## Neurospora crassa NCU04493 – Yeast cell wall synthesis Kre9/Knh1-like N-terminal domain-containing protein

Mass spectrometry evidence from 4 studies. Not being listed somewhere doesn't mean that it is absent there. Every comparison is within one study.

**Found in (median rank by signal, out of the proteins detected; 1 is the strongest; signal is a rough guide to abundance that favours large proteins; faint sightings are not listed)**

cultured cells | no. 1300 of 3200 (2 studies, 720 to 1900)
conidia | no. 1800 of 3600 (1 study)
mycelium | no. 2200 of 3600 (1 study)

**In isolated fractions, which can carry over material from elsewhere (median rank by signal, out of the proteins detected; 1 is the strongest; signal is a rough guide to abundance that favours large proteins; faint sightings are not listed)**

cultured cells, secretome | no. 8 of 30 (1 study)